Oryza sativa Os02g0308800 (Os02g0308800 protein)

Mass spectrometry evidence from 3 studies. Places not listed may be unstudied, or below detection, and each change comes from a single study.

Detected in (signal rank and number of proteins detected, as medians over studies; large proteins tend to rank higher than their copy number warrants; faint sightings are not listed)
* shoot — no. 1500 of 4300 (1 study)
* shoot (Oryza sativa with Rhizoctonia solani) — no. 1800 of 4300 (1 study)
* seedling — no. 2000 of 4200 (1 study)

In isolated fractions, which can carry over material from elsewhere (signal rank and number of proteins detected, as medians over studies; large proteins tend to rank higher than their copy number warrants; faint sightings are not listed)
* shoot, extracellular vesicles — no. 210 of 3900 (1 study)
* shoot, extracellular vesicles (Oryza sativa with Rhizoctonia solani) — no. 340 of 3300 (1 study)
* leaf, plasma membrane — no. 290 of 2000 (1 study)